== Compounds identified in jasmine green tea (Camellia sinensis scented with Jasminum sambac) ==

Jasmine green tea leaves were extracted and analysed by liquid chromatography with tandem mass spectrometry as part of a broad survey of foods. Jasmine tea is green tea (Camellia sinensis) scented with jasmine flowers. Compounds were named by matching their fragmentation spectra against public reference libraries, so the list covers only a small part of the sample's chemistry.

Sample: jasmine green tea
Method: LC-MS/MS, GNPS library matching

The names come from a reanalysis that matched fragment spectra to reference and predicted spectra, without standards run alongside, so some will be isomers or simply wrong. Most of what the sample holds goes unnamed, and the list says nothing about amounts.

Afzelechin; Isoschaftoside; Phenylalanine; Theobromine; Tryptophan; Tyrosine.

Afzelechin, a flavan-3-ol related to the tea catechins, and theobromine, a purine alkaloid made in tea leaves alongside caffeine, point to the tea itself. Isoschaftoside is a C-glycosyl flavone of the kind found in many leaves, tea included.